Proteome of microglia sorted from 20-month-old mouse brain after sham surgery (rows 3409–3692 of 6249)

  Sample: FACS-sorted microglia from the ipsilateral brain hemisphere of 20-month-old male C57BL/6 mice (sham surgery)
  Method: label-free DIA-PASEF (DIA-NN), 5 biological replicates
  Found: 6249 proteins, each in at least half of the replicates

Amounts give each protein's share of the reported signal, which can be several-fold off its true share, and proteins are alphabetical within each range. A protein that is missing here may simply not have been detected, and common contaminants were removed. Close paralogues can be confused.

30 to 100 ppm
  RIKEN cDNA 1700017B05 gene (1700017B05Rik) [A0A1L1SUR6]
  ATP-binding cassette sub-family D member 1 (Abcd1) [P48410]
  Protein ABHD15 (Abhd15) [Q5F2F2]
  Actin-related protein 5 (Actr5) [Q80US4]
  2-aminoethanethiol dioxygenase (Ado) [Q6PDY2]
  AF4/FMR2 family member 4 (Aff4) [Q9ESC8]
  AHNAK nucleoprotein 2 (Ahnak2) [A0A7N9VR94]
  Interferon-inducible protein AIM2 (Aim2) [Q91VJ1]
  Proline-rich AKT1 substrate 1 (Akt1s1) [Q9D1F4]
  Albumin (Alb) [P07724]
  Alpha-1,2-mannosyltransferase ALG9 (Alg9) [Q8VDI9]
  Ankyrin repeat domain-containing protein 17 (Ankrd17) [Q99NH0]
  AP-3 complex subunit sigma-2 (Ap3s2) [Q8BSZ2]
  Amyloid-beta precursor protein (App) [P12023]
  Arf-GAP with Rho-GAP domain, ANK repeat and PH domain-containing protein 1 (Arap1) [Q4LDD4]
  Arf-GAP with Rho-GAP domain, ANK repeat and PH domain-containing protein 3 (Arap3) [Q8R5G7]
  Arfaptin-1 (Arfip1) [G5E8V9]
  AT-rich interactive domain-containing protein 2 (Arid2) [E9Q7E2]
  AT-rich interactive domain-containing protein 3A (Arid3a) [Q62431]
  Armadillo-like helical domain-containing protein 3 (Armh3) [Q6PD19]
  Tether containing UBX domain for GLUT4 (Aspscr1) [Q8VBT9]
  B-cell lymphoma/leukemia 10 (Bcl10) [Q9Z0H7]
  B-cell CLL/lymphoma 9-like protein (Bcl9l) [Q67FY2]
  Bridge-like lipid transfer protein family member 3A (Bltp3a) [B2KF50]
  Ribosome biogenesis protein BOP1 (Bop1) [P97452]
  Lys-63-specific deubiquitinase BRCC36 (Brcc3) [P46737]
  Protein BUD31 homolog (Bud31) [Q6PGH1]
  Calcineurin-binding protein cabin-1 (Cabin1) [G3X8Q1]
  Calpain-7 (Capn7) [Q9R1S8]
  Histone-arginine methyltransferase CARM1 (Carm1) [Q9WVG6]
  Coiled-coil domain-containing protein 88B (Ccdc88b) [Q4QRL3]
  Coiled-coil domain-containing protein 9 (Ccdc9) [Q8VC31]
  Cdc42 effector protein 4 (Cdc42ep4) [Q9JM96]
  Centromere protein C (Cenpc) [P49452]
  Clusterin (Clu) [Q06890]
  CCHC-type zinc finger nucleic acid binding protein (Cnbp) [P53996]
  CCR4-NOT transcription complex subunit 2 (Cnot2) [Q8C5L3]
  CCR4-NOT transcription complex subunit 8 (Cnot8) [Q9D8X5]
  Centriolin (Cntrl) [A2AL36]
  Bifunctional coenzyme A synthase (Coasy) [Q9DBL7]
  Procollagen galactosyltransferase 1 (Colgalt1) [Q8K297]
  Ubiquinone biosynthesis monooxygenase COQ6, mitochondrial (Coq6) [Q8R1S0]
  Cytochrome c oxidase subunit 7B, mitochondrial (Cox7b) [P56393]
  Copine-6 (Cpne6) [Q9Z140]
  Cleavage and polyadenylation specificity factor subunit 4 (Cpsf4) [Q8BQZ5]
  Death domain-containing protein CRADD (Cradd) [O88843]
  Transcriptional repressor CTCF (Ctcf) [Q61164]
  Cullin-4B (Cul4b) [A2A432]
  CXXC-type zinc finger protein 5 (Cxxc5) [Q91WA4]
  Cytoplasmic FMR1-interacting protein 2 (Cyfip2) [Q5SQX6]
  Cytochrome P450 20A1 (Cyp20a1) [Q8BKE6]
  Lariat debranching enzyme (Dbr1) [Q923B1]
  mRNA-decapping enzyme 1A (Dcp1a) [Q91YD3]
  Probable ATP-dependent RNA helicase DDX27 (Ddx27) [Q921N6]
  ATP synthase subunit s, mitochondrial (Dmac2l) [Q9CRA7]
  DnaJ homolog subfamily A member 4 (Dnaja4) [Q9JMC3]
  Dedicator of cytokinesis protein 7 (Dock7) [Q8R1A4]
  Dipeptidyl peptidase 9 (Dpp9) [Q8BVG4]
  Developmentally-regulated GTP-binding protein 2 (Drg2) [Q9QXB9]
  Dysbindin (Dtnbp1) [Q91WZ8]
  Transcription factor E2F4 (E2f4) [Q8R0K9]
  EEIG family member 2 (Eeig2) [Q8BQS4]
  Interferon-induced, double-stranded RNA-activated protein kinase (Eif2ak2) [Q03963]
  Eukaryotic translation initiation factor 4E type 2 (Eif4e2) [Q8BMB3]
  Erbin (Erbin) [Q80TH2]
  Endoplasmic reticulum-Golgi intermediate compartment protein 2 (Ergic2) [Q9CR89]
  Exocyst complex component 4 (Exoc4) [O35382]
  Fas apoptotic inhibitory molecule 1 (Faim) [Q9WUD8]
  Protein FAM117B (Fam117b) [Q3U3E2]
  Protein FAM162A (Fam162a) [Q9D6U8]
  L-fucose kinase (Fcsk) [Q7TMC8]
  FAD synthase (Flad1) [Q8R123]
  FYVE and coiled-coil domain-containing protein 1 (Fyco1) [Q8VDC1]
  GRB2-associated-binding protein 2 (Gab2) [Q9Z1S8]
  Grancalcin (Gca) [Q8VC88]
  Gamma-glutamylaminecyclotransferase (Ggact) [Q923B0]
  Geranylgeranyl pyrophosphate synthase (Ggps1) [Q9WTN0]
  Glutathione hydrolase 5 proenzyme (Ggt5) [Q9Z2A9]
  ARF GTPase-activating protein GIT1 (Git1) [Q68FF6]
  Alpha-galactosidase A (Gla) [P51569]
  Glucocorticoid modulatory element-binding protein 1 (Gmeb1) [Q9JL60]
  Guanine nucleotide-binding protein G(I)/G(S)/G(O) subunit gamma-7 (Gng7) [Q61016]
  Protein GOLM2 (Golm2) [Q6P2L7]
  Golgi-associated PDZ and coiled-coil motif-containing protein (Gopc) [Q8BH60]
  Alanine aminotransferase 1 (Gpt) [Q8QZR5]
  Glycogen synthase kinase-3 beta (Gsk3b) [Q9WV60]
  Probable E3 ubiquitin-protein ligase HERC4 (Herc4) [Q6PAV2]
  Helicase-like transcription factor (Hltf) [Q6PCN7]
  Heat shock protein beta-1 (Hspb1) [P14602]
  E3 ubiquitin-protein ligase HUWE1 (Huwe1) [Q7TMY8]
  Huntingtin-interacting protein K (Hypk) [Q9CR41]
  Protein ILRUN (Ilrun) [Q3TT38]
  Integrator complex subunit 1 (Ints1) [Q6P4S8]
  Iron-sulfur cluster assembly 1 homolog, mitochondrial (Isca1) [Q9D924]
  Integrin alpha-1 (Itga1) [Q3V3R4]
  E3 ubiquitin-protein ligase Jade-2 (Jade2) [Q6ZQF7]
  Tyrosine-protein kinase JAK1 (Jak1) [P52332]
  Histone acetyltransferase KAT7 (Kat7) [Q5SVQ0]
  Ketohexokinase (Khk) [P97328]
  Protein KHNYN (Khnyn) [Q80U38]
  Leucine-rich HEV glycoprotein (Lrg1) [Q91XL1]
  Leucine-rich repeat flightless-interacting protein 2 (Lrrfip2) [Q91WK0]
  m-AAA protease-interacting protein 1, mitochondrial (Maip1) [Q8BHE8]
  Serine/threonine-protein kinase MARK2 (Mark2) [Q05512]
  DNA replication licensing factor MCM6 (Mcm6) [P97311]
  Mini-chromosome maintenance complex-binding protein (Mcmbp) [Q8R3C0]
  Mapk-regulated corepressor-interacting protein 1 (Mcrip1) [Q3UGS4]
  Calcium uniporter protein, mitochondrial (Mcu) [Q3UMR5]
  Mediator of RNA polymerase II transcription subunit 18 (Med18) [Q9CZ82]
  Mediator of RNA polymerase II transcription subunit 29 (Med29) [Q9DB91]
  Methionine aminopeptidase 1 (Metap1) [Q8BP48]
  N(6)-adenosine-methyltransferase non-catalytic subunit METTL14 (Mettl14) [Q3UIK4]
  Alpha-1,3-mannosyl-glycoprotein 4-beta-N-acetylglucosaminyltransferase A (Mgat4a) [Q812G0]
  Myeloid leukemia factor 2 (Mlf2) [Q99KX1]
  Btk-PH-domain binding protein (Mllt1) [Q9ERL0]
  Multiple myeloma tumor-associated protein 2 homolog (Mmtag2) [Q99LX5]
  Large ribosomal subunit protein mL37 (Mrpl37) [Q921S7]
  Large ribosomal subunit protein mL40 (Mrpl40) [Q9Z2Q5]
  Large ribosomal subunit protein mL45 (Mrpl45) [Q9D0Q7]
  Large ribosomal subunit protein mL46 (Mrpl46) [Q9EQI8]
  Large ribosomal subunit protein mL49 (Mrpl49) [Q9CQ40]
  Small ribosomal subunit protein uS11m (Mrps11) [Q9DCA2]
  Small ribosomal subunit protein mS22 (Mrps22) [Q9CXW2]
  Cytochrome c oxidase subunit 1 (Mtco1) [P00397]
  Phosphatidylinositol-3,5-bisphosphate 3-phosphatase MTMR6 (Mtmr6) [Q8VE11]
  Unconventional myosin-IXb (Myo9b) [Q9QY06]
  N-alpha-acetyltransferase 15, NatA auxiliary subunit (Naa15) [Q80UM3]
  N-alpha-acetyltransferase 30 (Naa30) [Q8CES0]
  N-acetylglucosamine-1-phosphodiester alpha-N-acetylglucosaminidase (Nagpa) [Q8BJ48]
  Nibrin (Nbn) [Q9R207]
  Nucleoporin NDC1 (Ndc1) [Q8VCB1]
  Nuclear distribution protein nudE homolog 1 (Nde1) [Q9CZA6]
  Sialidase-4 (Neu4) [Q8BZL1]
  Nischarin (Nisch) [Q80TM9]
  Non-structural maintenance of chromosomes element 1 homolog (Nsmce1) [Q9D720]
  Cytosolic purine 5'-nucleotidase (Nt5c2) [Q3V1L4]
  Neurotrimin (Ntm) [Q99PJ0]
  NEDD8 ultimate buster 1 (Nub1) [P54729]
  Nucleoporin NUP188 (Nup188) [Q6ZQH8]
  Nuclear valosin-containing protein-like (Nvl) [Q9DBY8]
  NTF2-related export protein 2 (Nxt2) [Q3UNA4]
  Outer dense fiber protein 2 (Odf2) [A3KGV1]
  Protein odr-4 homolog (Odr4) [Q4PJX1]
  Oligodendrocyte-myelin glycoprotein (Omg) [Q63912]
  Oligophrenin-1 (Ophn1) [Q99J31]
  Protein OS-9 (Os9) [Q8K2C7]
  Oxysterol-binding protein 1 (Osbp) [Q3B7Z2]
  Protein kinase C and casein kinase substrate in neurons protein 1 (Pacsin1) [Q61644]
  Poly(ADP-ribose) glycohydrolase (Parg) [O88622]
  Protein mono-ADP-ribosyltransferase PARP9 (Parp9) [Q8CAS9]
  Phosducin-like protein (Pdcl) [Q9DBX2]
  Retinal rod rhodopsin-sensitive cGMP 3',5'-cyclic phosphodiesterase subunit delta (Pde6d) [O55057]
  PDZ and LIM domain protein 2 (Pdlim2) [Q8R1G6]
  Peroxisomal biogenesis factor 19 (Pex19) [Q8VCI5]
  PHD finger protein 20-like protein 1 (Phf20l1) [Q8CCJ9]
  E3 SUMO-protein ligase PIAS1 (Pias1) [O88907]
  GPI-anchor transamidase (Pigk) [Q9CXY9]
  1-phosphatidylinositol 4,5-bisphosphate phosphodiesterase gamma-1 (Plcg1) [Q62077]
  Pleckstrin homology domain-containing family A member 2 (Plekha2) [Q9ERS5]
  DNA polymerase delta subunit 2 (Pold2) [O35654]
  Nuclear envelope pore membrane protein POM 121 (Pom121) [Q8K3Z9]
  POU domain, class 2, transcription factor 1 (Pou2f1) [P25425]
  Protein phosphatase 1 regulatory subunit 12C (Ppp1r12c) [Q3UMT1]
  Serine/threonine-protein phosphatase 2B catalytic subunit beta isoform (Ppp3cb) [P48453]
  PRA1 family protein 2 (Praf2) [Q9JIG8]
  26S proteasome non-ATPase regulatory subunit 10 (Psmd10) [Q9Z2X2]
  Prostaglandin-H2 D-isomerase (Ptgds) [O09114]
  Receptor-type tyrosine-protein phosphatase alpha (Ptpra) [P18052]
  Periodic tryptophan protein 1 homolog (Pwp1) [Q99LL5]
  Uncharacterized protein CXorf38 homolog (Q8C5K5)
  Uncharacterized protein C11orf98 homolog (Q9D937)
  Sulfhydryl oxidase 2 (Qsox2) [Q3TMX7]
  Rab GTPase-binding effector protein 1 (Rabep1) [O35551]
  RasGAP-activating-like protein 1 (Rasal1) [Q9Z268]
  RNA-binding protein 4B (Rbm4b) [Q8VE92]
  Retinol dehydrogenase 14 (Rdh14) [Q9ERI6]
  Mitochondrial Rho GTPase 1 (Rhot1) [Q8BG51]
  Receptor-interacting serine/threonine-protein kinase 3 (Ripk3) [Q9QZL0]
  Ring finger protein 113A2 (Rnf113a2) [Q14B01]
  E3 ubiquitin-protein ligase RNF25 (Rnf25) [Q9QZR0]
  Replication protein A 14 kDa subunit (Rpa3) [Q9CQ71]
  Ribosomal protein S6 kinase delta-1 (Rps6kc1) [Q8BLK9]
  Regulatory-associated protein of mTOR (Rptor) [Q8K4Q0]
  Ribosomal L1 domain-containing protein 1 (Rsl1d1) [Q8BVY0]
  Arginine/serine-rich protein 1 (Rsrp1) [Q3UC65]
  Histone deacetylase complex subunit SAP130 (Sap130) [Q8BIH0]
  SAP30-binding protein (Sap30bp) [Q02614]
  Splicing factor, arginine/serine-rich 19 (Scaf1) [Q5U4C3]
  Sodium channel modifier 1 (Scnm1) [Q8K136]
  Secernin-2 (Scrn2) [Q8VCA8]
  SEC14-like protein 2 (Sec14l2) [Q99J08]
  Protein transport protein Sec23B (Sec23b) [Q9D662]
  Selenoprotein H (Selenoh) [Q3UQA7]
  Serine hydrolase-like protein (Serhl) [Q9EPB5]
  Histone-lysine N-methyltransferase SETD1A (Setd1a) [E9PYH6]
  Histone-lysine N-methyltransferase SETD1B (Setd1b) [Q8CFT2]
  Seizure 6-like protein 2 (Sez6l2) [Q4V9Z5]
  Sigma non-opioid intracellular receptor 1 (Sigmar1) [O55242]
  SLAIN motif-containing protein 2 (Slain2) [Q8CI08]
  Alpha-1-syntrophin (Snta1) [Q61234]
  Sorting nexin-15 (Snx15) [Q91WE1]
  Sorting nexin-29 (Snx29) [Q9D3S3]
  Cytospin-A (Specc1l) [Q2KN98]
  Protein SSXT (Ss18) [Q62280]
  STAM-binding protein (Stambp) [Q9CQ26]
  Serine/threonine-protein kinase 11-interacting protein (Stk11ip) [Q3TAA7]
  Serine/threonine-protein kinase 3 (Stk3) [Q9JI10]
  Steryl-sulfatase (Sts) [P50427]
  TGF-beta-activated kinase 1 and MAP3K7-binding protein 1 (Tab1) [Q8CF89]
  Translational activator of cytochrome c oxidase 1 (Taco1) [Q8K0Z7]
  Transcription initiation factor TFIID subunit 10 (Taf10) [Q8K0H5]
  Protein TANC2 (Tanc2) [A2A690]
  Antigen peptide transporter 2 (Tap2) [P36371]
  Threonine--tRNA ligase, mitochondrial (Tars2) [Q3UQ84]
  TBC1 domain family member 23 (Tbc1d23) [Q8K0F1]
  Tubulin-specific chaperone E (Tbce) [Q8CIV8]
  Tudor and KH domain-containing protein (Tdrkh) [Q80VL1]
  THAP domain-containing protein 11 (Thap11) [Q9JJD0]
  Tight junction protein 2 (Tjp2) [Q9Z0U1]
  Transmembrane protein 201 (Tmem201) [A2A8U2]
  Transmembrane protein 209 (Tmem209) [Q8BRG8]
  Mechanosensitive cation channel TMEM63A (Tmem63a) [Q91YT8]
  Mitochondrial import receptor subunit TOM20 homolog (Tomm20) [Q9DCC8]
  Torsin-1A (Tor1a) [Q9ER39]
  Tumor necrosis factor receptor type 1-associated DEATH domain protein (Tradd) [Q3U0V2]
  Trafficking protein particle complex subunit 1 (Trappc1) [Q5NCF2]
  Trafficking protein particle complex 8 (Trappc8) [A0A286YCX6]
  Ubiquitin conjugation factor E4 A (Ube4a) [E9Q735]
  Ubiquitin-like protein 7 (Ubl7) [Q91W67]
  Upstream-binding protein 1 (Ubp1) [Q811S7]
  UBX domain-containing protein 6 (Ubxn6) [Q99PL6]
  Protein unc-119 homolog B (Unc119b) [Q8C4B4]
  RING finger protein unkempt homolog (Unk) [Q8BL48]
  Regulator of nonsense transcripts 2 (Upf2) [A2AT37]
  Uroporphyrinogen decarboxylase (Urod) [P70697]
  Ubiquitin carboxyl-terminal hydrolase 15 (Usp15) [Q8R5H1]
  Vesicle-associated membrane protein 7 (Vamp7) [P70280]
  Vesicle transport through interaction with t-SNAREs homolog 1A (Vti1a) [O89116]
  WW domain-containing adapter protein with coiled-coil (Wac) [Q924H7]
  WASH complex subunit 5 (Washc5) [Q8C2E7]
  WD repeat-containing protein 37 (Wdr37) [Q8CBE3]
  Pre-mRNA-splicing factor SYF1 (Xab2) [Q9DCD2]
  Z-DNA-binding protein 1 (Zbp1) [Q9QY24]
  Zinc finger MYM-type protein 4 (Zmym4) [A2A791]
  Zinc finger protein 318 (Znf318) [Q99PP2]
  Zinc finger protein 706 (Znf706) [Q9D115]
  Zinc finger protein 787 (Znf787) [Q8BIF9]

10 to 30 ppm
  Alpha- and gamma-adaptin-binding protein p34 (Aagab) [Q8R2R3]
  CD166 antigen (Alcam) [Q61490]
  Integrator complex assembly factor BRAT1 (Brat1) [Q8C3R1]
  Leukocyte surface antigen CD47 (Cd47) [Q61735]
  Cyclin-dependent kinase 9 (Cdk9) [Q99J95]
  Cytosolic iron-sulfur assembly component 3 (Ciao3) [Q7TMW6]
  Dipeptidyl peptidase 8 (Dpp8) [Q80YA7]
  Decapping and exoribonuclease protein (Dxo) [O70348]
  Translation initiation factor eIF2B subunit gamma (Eif2b3) [B1AUN2]
  Exocyst complex component 3 (Exoc3) [Q6KAR6]
  Exosome complex component MTR3 (Exosc6) [Q8BTW3]
  Protein FAM177A1 (Fam177a1) [Q8BR63]
  pre-rRNA 2'-O-ribose RNA methyltransferase FTSJ3 (Ftsj3) [Q9DBE9]
  Guanylate-binding protein 3 (Gbp3) [Q61107]
  HEAT repeat-containing protein 5A (Heatr5a) [Q5PRF0]
  Integrator complex subunit 5 (Ints5) [Q8CHT3]
  Interferon regulatory factor 9 (Irf9) [Q61179]
  Endoplasmic reticulum mannosyl-oligosaccharide 1,2-alpha-mannosidase (Man1b1) [A2AJ15]
  Mediator of RNA polymerase II transcription subunit 20 (Med20) [Q9R0X0]
  Mitotic deacetylase associated SANT domain protein (Mideas) [E9Q2I4]
  Large ribosomal subunit protein uL14m (Mrpl14) [Q9D1I6]
  Mitochondrial translation release factor in rescue (Mtrfr) [Q80VP5]
  Phosphoinositide 3-kinase regulatory subunit 4 (Pik3r4) [Q8VD65]
  1-phosphatidylinositol 3-phosphate 5-kinase (Pikfyve) [Q9Z1T6]
  Pyridoxine-5'-phosphate oxidase (Pnpo) [Q91XF0]
  Serine/threonine-protein phosphatase 2A 56 kDa regulatory subunit epsilon isoform (Ppp2r5e) [Q61151]
  Peptidyl-tRNA hydrolase 2, mitochondrial (Ptrh2) [Q8R2Y8]
  Histone deacetylase complex subunit SAP30L (Sap30l) [Q5SQF8]
  Signal peptidase complex catalytic subunit SEC11C (Sec11c) [Q9D8V7]
  Mitochondrial carnitine/acylcarnitine carrier protein (Slc25a20) [Q9Z2Z6]
  Lactosylceramide alpha-2,3-sialyltransferase (St3gal5) [O88829]
  Syntaxin-binding protein 2 (Stxbp2) [Q64324]
  Tudor domain-containing protein 7 (Tdrd7) [Q8K1H1]
  Mitochondrial import inner membrane translocase subunit Tim23 (Timm23) [Q9WTQ8]
  TRAF-type zinc finger domain-containing protein 1 (Trafd1) [Q3UDK1]
  tRNA-splicing endonuclease subunit Sen2 (Tsen2) [Q6P7W5]
  Zinc finger Ran-binding domain-containing protein 2 (Zranb2) [Q9R020]